Brown adipose tissue proteome of germline Ucp1 knockout versus wild-type mice (rows 1–160 of 321)

UCP1 is the mitochondrial carrier that uncouples respiration from ATP synthesis to produce heat in brown fat. Mice lacking Ucp1 from birth are a standard model of impaired non-shivering thermogenesis, but their brown fat may carry secondary changes beyond the missing protein. Here brown adipose tissue from germline knockout mice of both sexes is compared with wild-type controls.

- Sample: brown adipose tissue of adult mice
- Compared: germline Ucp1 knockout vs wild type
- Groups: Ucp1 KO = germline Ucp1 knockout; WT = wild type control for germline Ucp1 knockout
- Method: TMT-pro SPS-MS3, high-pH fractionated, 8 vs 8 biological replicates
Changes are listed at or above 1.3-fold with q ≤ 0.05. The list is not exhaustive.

Of 6892 proteins compared, 127 were higher and 194 lower in “Ucp1 KO” than in “WT”.

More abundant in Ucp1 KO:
Cbr3 (Carbonyl reductase [NADPH] 3): 5.3-fold, 8/8 agree; Aldh1b1 (Aldehyde dehydrogenase X, mitochondrial): 4.7-fold, 8/8 agree; Nceh1 (Neutral cholesterol ester hydrolase 1): 3.6-fold, 8/8 agree; Sync (Syncoilin): 3.2-fold, 4/4 agree; Myl4 (Myosin light chain 4): 3-fold, 4/4 agree; Plcd4 (1-phosphatidylinositol 4,5-bisphosphate phosphodiesterase delta-4): 2.8-fold, 4/4 agree; Acot2 (Acyl-coenzyme A thioesterase 2, mitochondrial): 2.7-fold, 8/8 agree; Wfikkn2 (WAP, Kazal, immunoglobulin, Kunitz and NTR domain-containing protein 2): 2.7-fold, 4/4 agree; Nexn (Nexilin): 2.6-fold, 4/4 agree; Hk1 (Hexokinase-1): 2.4-fold, 8/8 agree; Reep6 (Receptor expression-enhancing protein 6): 2.4-fold, 4/4 agree.
Anxa8 (Annexin A8): 2.4-fold, 4/4 agree; Stbd1 (Starch-binding domain-containing protein 1): 2.1-fold, 8/8 agree; Atp1b2 (Sodium/potassium-transporting ATPase subunit beta-2): 2.1-fold, 4/4 agree; Dnajb5 (DnaJ homolog subfamily B member 5): 2.1-fold, 4/4 agree; Diablo (Diablo IAP-binding mitochondrial protein): 2.1-fold, 8/8 agree; Rab17 (Ras-related protein Rab-17): 2-fold, 4/4 agree; Gk (Glycerol kinase): 2-fold, 8/8 agree; Epdr1 (Mammalian ependymin-related protein 1): 2-fold, 4/4 agree; Tfb2m (Dimethyladenosine transferase 2, mitochondrial): 1.9-fold, 4/4 agree; Pdss2 (All trans-polyprenyl-diphosphate synthase PDSS2): 1.9-fold, 4/4 agree; Cyb5r1 (NADH-cytochrome b5 reductase 1): 1.9-fold, 8/8 agree.
Gpc1 (Glypican-1): 1.8-fold, 7/8 agree; Homer2 (Homer protein homolog 2): 1.8-fold, 4/4 agree; Pdlim2 (PDZ and LIM domain protein 2): 1.8-fold, 8/8 agree; Ctss (Cathepsin S): 1.8-fold, 7/8 agree; Mrs2 (Magnesium transporter MRS2 homolog, mitochondrial): 1.8-fold, 8/8 agree; Aldh3b2 (Aldehyde dehydrogenase family 3 member B2): 1.8-fold, 8/8 agree; Lonp1 (Lon protease homolog, mitochondrial): 1.7-fold, 8/8 agree; Serpina7 (Thyroxine-binding globulin): 1.7-fold, 4/4 agree; Stoml2 (Stomatin-like protein 2, mitochondrial): 1.7-fold, 8/8 agree; Plin2 (Perilipin-2): 1.7-fold, 8/8 agree; Gmpr (GMP reductase 1): 1.7-fold, 8/8 agree.
Ero1a (ERO1-like protein alpha): 1.7-fold, 8/8 agree; Abcc4 (ATP-binding cassette sub-family C member 4): 1.6-fold, 8/8 agree; Tpgs1 (Tubulin polyglutamylase complex subunit 1): 1.6-fold, 4/4 agree; Phgdh (D-3-phosphoglycerate dehydrogenase): 1.6-fold, 8/8 agree; Akr1b8 (Aldose reductase-related protein 2): 1.6-fold, 8/8 agree; Ninl (Ninein-like protein): 1.6-fold, 8/8 agree; Lpcat2 (Lysophosphatidylcholine acyltransferase 2): 1.6-fold, 4/4 agree; Nup210 (Nuclear pore membrane glycoprotein 210): 1.6-fold, 8/8 agree; Ube2d1 (Ubiquitin-conjugating enzyme E2 D1): 1.6-fold, 4/4 agree; Niban1 (Protein Niban 1): 1.6-fold, 8/8 agree; Slc25a33 (Solute carrier family 25 member 33): 1.6-fold, 8/8 agree.
Mcu (Calcium uniporter protein, mitochondrial): 1.6-fold, 8/8 agree; Micu1 (Calcium uptake protein 1, mitochondrial): 1.6-fold, 8/8 agree; Fsd1l (FSD1-like protein): 1.6-fold, 4/4 agree; Entpd4 (Ectonucleoside triphosphate diphosphohydrolase 4): 1.5-fold, 8/8 agree; Cend1 (Cell cycle exit and neuronal differentiation protein 1): 1.5-fold, 8/8 agree; Ghitm (Growth hormone-inducible transmembrane protein): 1.5-fold, 8/8 agree; Htatip2 (Protein HTATIP2): 1.5-fold, 8/8 agree; Rexo2 (Oligoribonuclease, mitochondrial): 1.5-fold, 4/4 agree; Haghl (Hydroxyacylglutathione hydrolase-like protein): 1.5-fold, 4/4 agree; Ehd3 (EH domain-containing protein 3): 1.5-fold, 8/8 agree; C2 (Complement C2): 1.5-fold, 4/4 agree.
Dnajc15 (DnaJ homolog subfamily C member 15): 1.5-fold, 8/8 agree; Pck2 (Phosphoenolpyruvate carboxykinase [GTP], mitochondrial): 1.5-fold, 8/8 agree; Lrrfip1 (Leucine-rich repeat flightless-interacting protein 1): 1.5-fold, 8/8 agree; Cbr1 (Carbonyl reductase [NADPH] 1): 1.5-fold, 8/8 agree; Ephx1 (Epoxide hydrolase 1): 1.5-fold, 8/8 agree; Uap1l1 (UDP-N-acetylhexosamine pyrophosphorylase-like protein 1): 1.5-fold, 8/8 agree; Arap2 (Arf-GAP with Rho-GAP domain, ANK repeat and PH domain-containing protein 2): 1.5-fold, 4/4 agree; Micu2 (Calcium uptake protein 2, mitochondrial): 1.5-fold, 4/4 agree; Fkbp11 (Peptidyl-prolyl cis-trans isomerase FKBP11): 1.5-fold, 8/8 agree; Map1b (Microtubule-associated protein 1B): 1.5-fold, 8/8 agree; Snap91 (Clathrin coat assembly protein AP180): 1.5-fold, 4/4 agree.
Fuca2 (Plasma alpha-L-fucosidase): 1.5-fold, 8/8 agree; Fabp3 (Fatty acid-binding protein, heart): 1.5-fold, 8/8 agree; Ddx39a (ATP-dependent RNA helicase DDX39A): 1.5-fold, 8/8 agree; Gss (Glutathione synthetase): 1.4-fold, 8/8 agree; Oas1a (2'-5'-oligoadenylate synthase 1A): 1.4-fold, 8/8 agree; Hccs (Holocytochrome c-type synthase): 1.4-fold, 8/8 agree; Cntln (Centlein): 1.4-fold, 4/4 agree; Slc43a2 (Large neutral amino acids transporter small subunit 4): 1.4-fold, 4/4 agree; Ankh (Mineralization regulator ANKH): 1.4-fold, 7/8 agree; Mospd1 (Motile sperm domain-containing protein 1): 1.4-fold, 4/4 agree; Vcam1 (Vascular cell adhesion protein 1): 1.4-fold, 8/8 agree.
Lipa (Lysosomal acid lipase/cholesteryl ester hydrolase): 1.4-fold, 8/8 agree; Uqcc2 (Ubiquinol-cytochrome c reductase complex assembly factor 2): 1.4-fold, 8/8 agree; Zfp292 (Zinc finger protein 292): 1.4-fold, 4/4 agree.

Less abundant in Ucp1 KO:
Ucp1 (Mitochondrial brown fat uncoupling protein 1): 18-fold, 8/8 agree; Reep1 (Receptor expression-enhancing protein): 4.3-fold, 4/4 agree; Aqp5 (Aquaporin-5): 4.3-fold, 4/4 agree; Fitm1 (Fat storage-inducing transmembrane protein 1): 4.2-fold, 4/4 agree; Akr1cl (Aldo-keto reductase family 1, member C-like): 3.9-fold, 4/4 agree; Sugct (Succinyl-CoA:glutarate CoA-transferase): 2.6-fold, 8/8 agree; Cox7c (Cytochrome c oxidase subunit 7C, mitochondrial): 2.6-fold, 8/8 agree; mt-Nd3 (NADH-ubiquinone oxidoreductase chain 3): 2.4-fold, 8/8 agree; Cox5b (Cytochrome c oxidase subunit 5B, mitochondrial): 2.3-fold, 8/8 agree; Cox6a1 (Cytochrome c oxidase subunit 6A1, mitochondrial): 2.3-fold, 8/8 agree; Mtco2 (Cytochrome c oxidase subunit 2): 2.3-fold, 8/8 agree; Plin5 (Perilipin-5): 2.2-fold, 8/8 agree; Mtnd5 (NADH-ubiquinone oxidoreductase chain 5): 2.2-fold, 8/8 agree; Cox7a2 (Cytochrome c oxidase subunit 7A2, mitochondrial): 2.2-fold, 8/8 agree; Ndufa4 (Cytochrome c oxidase subunit NDUFA4): 2.2-fold, 8/8 agree; Ndufb7 (NADH dehydrogenase [ubiquinone] 1 beta subcomplex subunit 7): 2.2-fold, 8/8 agree; Cox6b1 (Cytochrome c oxidase subunit 6B1): 2.2-fold, 8/8 agree; Ndufa5 (NADH dehydrogenase [ubiquinone] 1 alpha subcomplex subunit 5): 2.2-fold, 8/8 agree; Ndufs6 (NADH dehydrogenase [ubiquinone] iron-sulfur protein 6, mitochondrial): 2.1-fold, 8/8 agree; Ndufb4 (NADH dehydrogenase [ubiquinone] 1 beta subcomplex subunit 4): 2.1-fold, 8/8 agree; Cox5a (Cytochrome c oxidase subunit 5A, mitochondrial): 2.1-fold, 8/8 agree; Ndufs4 (NADH dehydrogenase [ubiquinone] iron-sulfur protein 4, mitochondrial): 2.1-fold, 8/8 agree; Cox6c (Cytochrome c oxidase subunit 6C): 2.1-fold, 8/8 agree.
Ndufa8 (NADH dehydrogenase [ubiquinone] 1 alpha subcomplex subunit 8): 2.1-fold, 8/8 agree; Retn (Resistin): 2.1-fold, 4/4 agree; Prkn (E3 ubiquitin-protein ligase parkin): 2.1-fold, 8/8 agree; Mtnd1 (NADH-ubiquinone oxidoreductase chain 1): 2.1-fold, 8/8 agree; Ndufa11 (NADH dehydrogenase [ubiquinone] 1 alpha subcomplex subunit 11): 2-fold, 8/8 agree; Ndufb8 (NADH dehydrogenase [ubiquinone] 1 beta subcomplex subunit 8, mitochondrial): 2-fold, 8/8 agree; Ndufa7 (NADH dehydrogenase [ubiquinone] 1 alpha subcomplex subunit 7): 2-fold, 8/8 agree; Ndufs3 (NADH dehydrogenase [ubiquinone] iron-sulfur protein 3, mitochondrial): 2-fold, 8/8 agree; Mtnd4l (NADH-ubiquinone oxidoreductase chain 4L): 2-fold, 8/8 agree; Ndufv2 (NADH dehydrogenase [ubiquinone] flavoprotein 2, mitochondrial): 2-fold, 8/8 agree; Ndufa10 (NADH dehydrogenase [ubiquinone] 1 alpha subcomplex subunit 10, mitochondrial): 2-fold, 8/8 agree; Ndufa13 (NADH dehydrogenase [ubiquinone] 1 alpha subcomplex subunit 13): 2-fold, 8/8 agree; Ndufb6 (NADH dehydrogenase [ubiquinone] 1 beta subcomplex subunit 6): 2-fold, 8/8 agree; Ndufs5 (NADH dehydrogenase [ubiquinone] iron-sulfur protein 5): 2-fold, 8/8 agree; Ndufb5 (NADH dehydrogenase [ubiquinone] 1 beta subcomplex subunit 5, mitochondrial): 2-fold, 8/8 agree; Ndufb3 (NADH dehydrogenase [ubiquinone] 1 beta subcomplex subunit 3): 2-fold, 8/8 agree; Ndufb9 (NADH dehydrogenase [ubiquinone] 1 beta subcomplex subunit 9): 2-fold, 8/8 agree; Gcdh (Glutaryl-CoA dehydrogenase, mitochondrial): 2-fold, 8/8 agree; Ndufa9 (NADH dehydrogenase [ubiquinone] 1 alpha subcomplex subunit 9, mitochondrial): 2-fold, 8/8 agree; Ctsf (Cathepsin F): 2-fold, 8/8 agree; Acss3 (Acyl-CoA synthetase short-chain family member 3, mitochondrial): 1.9-fold, 8/8 agree; Ndufb11 (NADH dehydrogenase [ubiquinone] 1 beta subcomplex subunit 11, mitochondrial): 1.9-fold, 8/8 agree; Cox7a1 (Cytochrome c oxidase subunit 7A1, mitochondrial): 1.9-fold, 8/8 agree.
Ndufa3 (NADH dehydrogenase [ubiquinone] 1 alpha subcomplex subunit 3): 1.9-fold, 8/8 agree; Taz (Tafazzin family protein): 1.9-fold, 8/8 agree; Ndufa1 (NADH dehydrogenase [ubiquinone] 1 alpha subcomplex subunit 1): 1.9-fold, 8/8 agree; Ndufa12 (NADH dehydrogenase [ubiquinone] 1 alpha subcomplex subunit 12): 1.9-fold, 8/8 agree; Chchd7 (Coiled-coil-helix-coiled-coil-helix domain-containing protein 7): 1.9-fold, 8/8 agree; Ndufs8 (NADH dehydrogenase [ubiquinone] iron-sulfur protein 8, mitochondrial): 1.9-fold, 8/8 agree; Ndufs1 (NADH-ubiquinone oxidoreductase 75 kDa subunit, mitochondrial): 1.9-fold, 8/8 agree; mt-Nd2 (NADH-ubiquinone oxidoreductase chain 2): 1.9-fold, 8/8 agree; Ndufc2 (NADH dehydrogenase [ubiquinone] 1 subunit C2): 1.9-fold, 8/8 agree; Mtnd4 (NADH-ubiquinone oxidoreductase chain 4): 1.9-fold, 8/8 agree; Ndufv1 (NADH dehydrogenase [ubiquinone] flavoprotein 1, mitochondrial): 1.9-fold, 8/8 agree; Ndufb10 (NADH dehydrogenase [ubiquinone] 1 beta subcomplex subunit 10): 1.8-fold, 8/8 agree; Ndufb1 (NADH dehydrogenase [ubiquinone] 1 beta subcomplex subunit 1): 1.8-fold, 8/8 agree; Suox (Sulfite oxidase, mitochondrial): 1.8-fold, 8/8 agree; Cd209d (CD209 antigen-like protein D): 1.8-fold, 8/8 agree; Ndufa2 (NADH dehydrogenase [ubiquinone] 1 alpha subcomplex subunit 2): 1.8-fold, 8/8 agree; Ndufs2 (NADH dehydrogenase [ubiquinone] iron-sulfur protein 2, mitochondrial): 1.8-fold, 8/8 agree; Ndufs7 (NADH dehydrogenase [ubiquinone] iron-sulfur protein 7, mitochondrial): 1.8-fold, 8/8 agree; Cox4i1 (Cytochrome c oxidase subunit 4 isoform 1, mitochondrial): 1.8-fold, 8/8 agree; Ndufa6 (NADH dehydrogenase [ubiquinone] 1 alpha subcomplex subunit 6): 1.8-fold, 8/8 agree; Hsd11b1 (11-beta-hydroxysteroid dehydrogenase 1): 1.8-fold, 8/8 agree; Cd163 (Scavenger receptor cysteine-rich type 1 protein M130): 1.8-fold, 8/8 agree; Cd209b (CD209 antigen-like protein B): 1.8-fold, 8/8 agree.
Epm2a (Laforin): 1.8-fold, 4/4 agree; Uqcrq (Cytochrome b-c1 complex subunit 8): 1.8-fold, 8/8 agree; Ca3 (Carbonic anhydrase 3): 1.8-fold, 8/8 agree; Mrpl35 (Large ribosomal subunit protein bL35m): 1.7-fold, 4/4 agree; Abcd2 (ATP-binding cassette sub-family D member 2): 1.7-fold, 8/8 agree; Echdc2 (Enoyl-CoA hydratase domain-containing protein 2, mitochondrial): 1.7-fold, 8/8 agree; Mt-Cyb (Cytochrome b): 1.7-fold, 7/8 agree; Gcat (2-amino-3-ketobutyrate coenzyme A ligase, mitochondrial): 1.7-fold, 8/8 agree; Mtco1 (Cytochrome c oxidase subunit 1): 1.7-fold, 8/8 agree; Dbi (Acyl-CoA-binding protein): 1.7-fold, 8/8 agree; Ppl (Periplakin): 1.7-fold, 8/8 agree.

Besides Ucp1 itself, many subunits of complex I (Ndufa5, Ndufb7, Ndufs4) and complex IV (Cox5b, Cox6a1, Cox7c, Mtco2) are about two-fold lower, a broad reduction in respiratory chain content. Lipid-handling proteins Plin5 and Fitm1 also fall, while Cbr3, Aldh1b1, Nceh1 and Acot2 rise several-fold. These are lifelong adaptations to missing Ucp1 and need not reflect direct consequences of UCP1 activity.